GALK1, Galactokinase in Homo sapiens [P51570] (entries 1 to 240 of 960)

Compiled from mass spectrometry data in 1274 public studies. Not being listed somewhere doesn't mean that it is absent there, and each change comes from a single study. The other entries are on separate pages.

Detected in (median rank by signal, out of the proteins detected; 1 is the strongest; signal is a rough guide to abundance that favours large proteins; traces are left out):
* jejunal enterocytes | no. 180 of 6200 (1 study)
* jejunal mucosa | no. 200 of 6400 (1 study)
* primary hepatocytes | no. 230 of 4900 (3 studies, 180 to 230)
* small intestine epithelium | no. 120 of 890 (1 study)
* vertebra bone marrow | no. 360 of 5400 (1 study)
* liver | no. 350 of 4700 (21 studies, middle half 260 to 530)
* hepatocytes | no. 320 of 3500 (7 studies, 220 to 560)
* hepatocyte spheroids | no. 320 of 3200 (3 studies, 290 to 550)
* lung microvascular endothelial cells | no. 400 of 4600 (1 study)
* esophageal epithelium | no. 300 of 2500 (1 study)
* jejunal enteroids | no. 500 of 6700 (1 study)
* 2-cell embryo | no. 500 of 6100 (1 study)
* germinal vesicle oocytes | no. 550 of 6000 (1 study)
* MV4-11 cells | no. 570 of 6300 (6 studies, 320 to 770)
* pelvis bone marrow | no. 530 of 5500 (1 study)
* kidney tubules | no. 510 of 5000 (1 study)
* SNU-387 cells | no. 580 of 6300 (2 studies, 490 to 680)
* MD55A3 cells | no. 660 of 7700 (1 study)
* RS4;11 cells | no. 590 of 5800 (1 study)
* Kasumi-1 cells | no. 520 of 4500 (3 studies, 220 to 760)
* JeKo-1 cells | no. 600 of 5500 (1 study)
* lung endothelial cells | no. 760 of 8500 (1 study)
* HepAD38 cells | no. 550 of 4400 (1 study)
* kidney endothelial cells | no. 770 of 8500 (1 study)
* SaOS-2 cells | no. 610 of 5400 (2 studies, 400 to 820)
* OCI-AML3 cells | no. 560 of 4300 (3 studies, 500 to 900)
* myotubes | no. 500 of 3500 (2 studies, 210 to 800)
* CD34+ hematopoietic stem/progenitor cells | no. 730 of 7000 (1 study)
* cultured adipocytes | no. 690 of 6000 (1 study)
* MUTZ-3 cells | no. 590 of 4200 (1 study)
* epithelial cells | no. 490 of 2900 (1 study)
* tubulointerstitium | no. 340 of 1300 (1 study)
* LN-229 cells | no. 310 of 1100 (1 study)
* lung adenocarcinoma cells | no. 710 of 5600 (3 studies, 690 to 1100)
* stem cell-derived cardiomyocyte aggregates | no. 590 of 4000 (1 study)
* 1321N1 cells | no. 980 of 11000 (1 study)
* liver spheroids | no. 580 of 3700 (2 studies, 500 to 660)
* placenta barrier model | no. 800 of 7000 (1 study)
* cardiac endothelial cells | no. 880 of 8400 (1 study)
* bronchoalveolar lavage fluid | no. 650 of 4600 (1 study)
* skull bone marrow | no. 640 of 4300 (1 study)
* liver endothelial cells | no. 910 of 8400 (1 study)
* EOL-1 cells | no. 760 of 5900 (1 study)
* blood | no. 580 of 3400 (1 study)
* OCI-AML2 cells | no. 720 of 5200 (2 studies, 610 to 840)
* microglia | no. 860 of 7200 (1 study)
* mobilized peripheral blood CD34+ cells | no. 930 of 8300 (1 study)
* brain endothelial cells | no. 940 of 8500 (1 study)
* liver microtissues | no. 370 of 1300 (1 study)
* tonsil | no. 720 of 5000 (1 study)
* EA.hy926 cells | no. 940 of 7900 (2 studies, 920 to 950)
* Merkel cell carcinoma xenograft tumor (Homo sapiens with Mus musculus) | no. 1100 of 11000 (1 study)
* H460 cells | no. 860 of 6500 (1 study)
* THP-1 cells (Homo sapiens with Semliki Forest virus) | no. 760 of 4900 (1 study)
* SW1463 cells | no. 1000 of 8600 (1 study)
* endothelial colony forming cells | no. 1000 of 8300 (1 study)
* kidney cortex | no. 750 of 4600 (2 studies, 670 to 820)
* SKM-1 cells | no. 850 of 6000 (1 study)
* COR-L24 cells | no. 1000 of 8500 (1 study)
* kidney tubulointerstitium | no. 920 of 6800 (1 study)
* ML-2 cells | no. 860 of 5800 (1 study)
* brain organoids (Homo sapiens with Oropouche virus) | no. 810 of 5200 (1 study)
* leukemic stem/progenitor cells | no. 1000 of 7800 (1 study)
* blood outgrowth endothelial cells | no. 1000 of 8300 (1 study)
* TEX cells | no. 940 of 6800 (1 study)
* prostate cancer cells | no. 1100 of 9600 (1 study)
* cholangiocytes | no. 1000 of 7500 (1 study)
* Burkitt lymphoma tumor | no. 810 of 4900 (1 study)
* QBI-293 cells | no. 1000 of 7000 (1 study)
* HD-MB03 cells | no. 790 of 4300 (2 studies, 600 to 980)
* Caco-2 cells | no. 840 of 4900 (6 studies, 510 to 1500)
* OCI-AML5 cells | no. 920 of 5900 (1 study)
* HL-60 cells | no. 880 of 5400 (5 studies, 640 to 2100)
* lentoid bodies | no. 1100 of 8700 (1 study)
* MOLM-13 cells | no. 850 of 4800 (4 studies, 690 to 940)
* telencephalic organoids | no. 940 of 5900 (1 study)
* Huh1 cells | no. 950 of 5900 (2 studies, 500 to 1400)
* liver metastasis | no. 1000 of 7000 (1 study)
* iPSC-derived macrophages | no. 840 of 4500 (4 studies, 700 to 1700)
* intervertebral disc (Homo sapiens with Mycobacterium tuberculosis) | no. 470 of 1400 (1 study)
* blastocyst | no. 960 of 5800 (1 study)
* SIG-M5 cells | no. 970 of 5800 (1 study)
* choroid plexus organoids | no. 1000 of 6300 (1 study)
* kidney | no. 690 of 3000 (9 studies, middle half 580 to 730)
* metastatic pancreatic ductal adenocarcinoma tumor | no. 1100 of 7000 (1 study)
* exocrine pancreas | no. 990 of 5800 (2 studies, 840 to 1100)
* articular chondrocytes | no. 1100 of 7200 (1 study)
* amnion | no. 600 of 2100 (1 study)
* MCF7 cells | no. 880 of 4400 (34 studies, middle half 710 to 1400)
* prostate tumor orthograft (Homo sapiens with Mus musculus) | no. 720 of 3000 (1 study)
* MCF7-TR cells | no. 740 of 3100 (1 study)
* vertebra | no. 1000 of 5700 (1 study)
* exocrine pancreas parenchyma | no. 660 of 2500 (1 study)
* cartilage chondrocytes | no. 740 of 3100 (1 study)
* Mono-Mac-6 cells | no. 1000 of 6000 (1 study)
* OVSAHO cells | no. 940 of 5000 (1 study)
* brain microvascular endothelial cells | no. 940 of 4900 (5 studies, 820 to 1800)
* KG-1 cells | no. 1000 of 6000 (1 study)
* A1847 cells | no. 900 of 4400 (1 study)
* A549 cells (Homo sapiens with Influenza A virus) | no. 1100 of 7100 (4 studies, 1000 to 1500)
* right ventricle myocardium | no. 700 of 2600 (1 study)
* HepG2 cells | no. 1100 of 6000 (20 studies, middle half 790 to 1400)
* melanoma | no. 1200 of 7300 (3 studies, 1100 to 1900)
* LX-2 cells | no. 1200 of 7300 (2 studies, 1000 to 1300)
* monocyte-derived macrophages | no. 920 of 4300 (9 studies, middle half 780 to 1600)
* AML blasts | no. 1100 of 5800 (2 studies, 740 to 1400)
* H1299 cells | no. 1200 of 7300 (3 studies, 1000 to 1800)
* iPSC-derived microglia | no. 1100 of 6500 (3 studies, 1100 to 1400)
* THP-1 cells | no. 950 of 4400 (19 studies, middle half 670 to 1600)
* intervertebral disc | no. 530 of 1400 (1 study)
* MM6 cells | no. 1100 of 5900 (1 study)
* IMR-90 cells | no. 1300 of 7500 (1 study)
* HEK293A cells | no. 970 of 4400 (1 study)
* A549 cells | no. 1200 of 6300 (27 studies, middle half 1000 to 1600)
* PLB-985 cells | no. 1100 of 5900 (1 study)
* SK-MEL-28 cells | no. 1500 of 11000 (1 study)
* oocytes | no. 660 of 1900 (1 study)
* mature monocyte-derived dendritic cells | no. 920 of 3800 (1 study)
* teratoma | no. 880 of 3400 (1 study)
* skull | no. 980 of 4200 (2 studies, 820 to 1100)
* HUVEC | no. 1200 of 6300 (6 studies, 480 to 1900)
* BJ-5ta cells | no. 1200 of 6400 (1 study)
* monocytes (Homo sapiens with Zika virus) | no. 820 of 2800 (1 study)
* intestinal organoid monolayers (Homo sapiens with microbial community) | no. 1200 of 6300 (1 study)
* MCF7 and T47D cells | no. 1300 of 7400 (1 study)
* OPM-2 cells | no. 1400 of 8100 (1 study)
* HEK293 Flp-In cells | no. 1400 of 8400 (1 study)
* U-87 MG cells | no. 1300 of 7400 (3 studies, 1200 to 1600)
* intestinal epithelial cell monolayers | no. 1200 of 5500 (1 study)
* PeTa cells | no. 940 of 3700 (1 study)
* coronary artery endothelial cells | no. 980 of 3900 (4 studies, 560 to 1300)
* monocytes | no. 840 of 2900 (4 studies, 690 to 1400)
* organotypic epidermis | no. 1300 of 6700 (1 study)
* SKOV3-IP1 cells | no. 1200 of 6300 (1 study)
* ME-1 cells | no. 1200 of 5800 (1 study)
* Caco-2 cells (Homo sapiens with Severe acute respiratory syndrome coronavirus 2) | no. 1100 of 5100 (4 studies, 940 to 1500)
* testis | no. 980 of 3900 (2 studies, 410 to 1600)
* aortic valve | no. 980 of 3800 (1 study)
* THP-1 macrophages (Homo sapiens with Vaccinia virus) | no. 1400 of 7200 (1 study)
* A549 cells (Homo sapiens with Influenza B virus) | no. 1200 of 5300 (1 study)
* MFM223 and MDA-MB-231 cells | no. 1300 of 6900 (1 study)
* MelJuSo cells | no. 1300 of 6700 (1 study)
* macrophages | no. 970 of 3600 (2 studies, 700 to 1200)
* dermal lymphatic endothelial cells | no. 1100 of 4600 (1 study)
* mature monocyte-derived dendritic cells (Homo sapiens with human herpesvirus 2) | no. 1000 of 3800 (1 study)
* mammary epithelial and breast cancer cell lines | no. 1100 of 4300 (1 study)
* MKL-1 cells (Homo sapiens with Merkel cell polyomavirus) | no. 1000 of 3900 (1 study)
* dermis | no. 820 of 2500 (2 studies, 810 to 820)
* skin mast cells | no. 880 of 2900 (1 study)
* A2780 cells | no. 1300 of 6100 (4 studies, 900 to 1700)
* A-498 cells | no. 1200 of 5300 (2 studies, 1000 to 1400)
* HMC3 cells | no. 1500 of 8100 (2 studies, 900 to 2100)
* LP-1 cells | no. 1500 of 8100 (1 study)
* meninges | no. 920 of 3100 (1 study)
* metastatic tumor | no. 760 of 2100 (1 study)
* bile | no. 750 of 2000 (2 studies, 540 to 960)
* NCI-H660 cells | no. 1600 of 9500 (1 study)
* monocyte-derived mature dendritic cells | no. 1000 of 3900 (1 study)
* ReN-derived astrocytes | no. 810 of 2300 (1 study)
* bone marrow plasma cells | no. 1200 of 4900 (2 studies, 1100 to 1300)
* PC-3 cells | no. 1300 of 5800 (10 studies, middle half 1100 to 1600)
* meibomian gland carcinoma cells | no. 1000 of 3800 (1 study)
* CD8+ T cell clones | no. 900 of 2800 (1 study)
* MM.1S cells | no. 1300 of 5600 (8 studies, middle half 1100 to 1500)
* SK-OV-3 cells | no. 1100 of 4400 (4 studies, 980 to 1900)
* SNU-475 cells | no. 540 of 1000 (1 study)
* Ewing sarcoma xenograft tumors (Homo sapiens with Mus musculus) | no. 1300 of 5600 (1 study)
* A549 cells (Homo sapiens with Severe acute respiratory syndrome coronavirus 2) | no. 1100 of 4100 (4 studies, 790 to 1200)
* HCCLM3 cells | no. 1300 of 5800 (1 study)
* CD4+ T cells | no. 1500 of 7700 (3 studies, 1000 to 4400)
* duodenum | no. 630 of 1300 (2 studies, 620 to 630)
* monocyte-derived mature dendritic cells (Homo sapiens with Human alphaherpesvirus 2) | no. 1100 of 3900 (1 study)
* endothelial cells | no. 1100 of 4300 (1 study)
* KBM-7 cells | no. 1500 of 7500 (1 study)
* skin organoid epidermis | no. 1500 of 7100 (1 study)
* A549-hACE2 cells (Homo sapiens with Severe acute respiratory syndrome coronavirus 2) | no. 1400 of 6700 (1 study)
* entorhinal cortex | no. 1200 of 4800 (1 study)
* HepaRG cells | no. 820 of 2200 (3 studies, 510 to 880)
* ALL-SIL cells | no. 1000 of 3300 (1 study)
* Ewing sarcoma cells | no. 1500 of 7300 (1 study)
* Ramos cells | no. 1100 of 4300 (4 studies, 680 to 1300)
* medulloblastoma tumor | no. 1600 of 8300 (1 study)
* CHME3 cells | no. 1100 of 3800 (1 study)
* breast tumor | no. 1100 of 3700 (8 studies, middle half 910 to 1200)
* internal thoracic artery endothelial cells | no. 970 of 3000 (1 study)
* H4 cells | no. 1300 of 5100 (1 study)
* HEK293T cells (Homo sapiens with Severe acute respiratory syndrome coronavirus 2) | no. 1300 of 5200 (1 study)
* synovial fibroblasts | no. 1400 of 6000 (1 study)
* THP-1 macrophages | no. 1200 of 4800 (8 studies, middle half 1200 to 1700)
* thrombus | no. 860 of 2300 (1 study)
* AML cells | no. 1400 of 5800 (4 studies, 480 to 2700)
* CA1 region of hippocampus | no. 1300 of 5300 (1 study)
* MEG-01 cells | no. 1500 of 7300 (2 studies, 960 to 2100)
* HEK293 cells | no. 1400 of 5900 (49 studies, middle half 1100 to 1800)
* OVCAR-8 cells | no. 1400 of 6000 (3 studies, 840 to 2000)
* AC16 cells (Homo sapiens with Severe acute respiratory syndrome coronavirus 2) | no. 1200 of 4400 (1 study)
* pancreas | no. 1100 of 3600 (6 studies, 410 to 1600)
* SUM159PT cells | no. 1300 of 5600 (5 studies, 940 to 3100)
* BEAS-2B cells | no. 1300 of 5100 (2 studies, 1100 to 1500)
* A549-hACE2 cells | no. 1500 of 6700 (1 study)
* PSN1 cells | no. 1700 of 8900 (1 study)
* HEK293T cells | no. 1300 of 5400 (44 studies, middle half 1100 to 1800)
* LS180 cells | no. 1900 of 11000 (1 study)
* pancreatic stellate cells | no. 1200 of 4200 (1 study)
* glomerulus | no. 780 of 1800 (4 studies, 470 to 820)
* SET-2 cells | no. 1400 of 5900 (1 study)
* adipose tissue mast cells | no. 1000 of 3000 (1 study)
* OECM-1 cells | no. 1500 of 6700 (1 study)
* HCA2 fibroblasts | no. 820 of 2000 (1 study)
* pelvis | no. 1400 of 5400 (1 study)
* mature monocyte-derived dendritic cells (Homo sapiens with human herpesvirus 1) | no. 1100 of 3800 (1 study)
* SK-MEL-239 cells | no. 1300 of 4700 (1 study)
* U937 cells | no. 1400 of 5400 (6 studies, 840 to 2100)
* lymphoma cell lines | no. 1800 of 9100 (1 study)
* KG-1a cells | no. 1400 of 6000 (1 study)
* monocyte-derived mature dendritic cells (Homo sapiens with Human alphaherpesvirus 1) | no. 1200 of 3900 (1 study)
* PL-21 cells | no. 1400 of 5700 (1 study)
* lung tumor | no. 1300 of 4700 (5 studies, 1200 to 1800)
* adrenal gland | no. 1600 of 6900 (2 studies, 1100 to 2000)
* bone marrow mesenchymal stem cells | no. 1200 of 4000 (3 studies, 940 to 2200)
* epidermis of skin equivalent | no. 1100 of 3700 (1 study)
* NB4 cells | no. 1300 of 4900 (2 studies, 1200 to 1400)
* melanoma tumor | no. 980 of 2700 (1 study)
* aortic endothelial cells | no. 1500 of 6100 (2 studies, 970 to 2000)
* UPMM2 cells | no. 1000 of 3000 (1 study)
* breast | no. 1200 of 4200 (4 studies, 980 to 1700)
* trigeminal ganglion | no. 910 of 2300 (1 study)
* AMO-1 cells | no. 1400 of 5300 (1 study)
* UPMD2 cells | no. 1100 of 3200 (1 study)
* bone marrow | no. 1200 of 3800 (2 studies, 970 to 1400)
* nasal mucosa | no. 1200 of 4000 (1 study)
* ABC-1 cells | no. 1100 of 3300 (1 study)
* MOLT-16 cells | no. 1100 of 3400 (1 study)
* SGBS preadipocytes | no. 980 of 2600 (1 study)
* T47D cells | no. 1300 of 4300 (8 studies, middle half 1000 to 1800)
* dermal microvascular endothelial cells | no. 1600 of 6700 (2 studies, 1400 to 1700)
* peripheral blood mononuclear cells | no. 1500 of 5900 (5 studies, 1300 to 1800)
* meningioma | no. 630 of 1100 (1 study)
* trophectoderm stem cells | no. 1100 of 3000 (1 study)
* LM3 cells | no. 1400 of 5300 (1 study)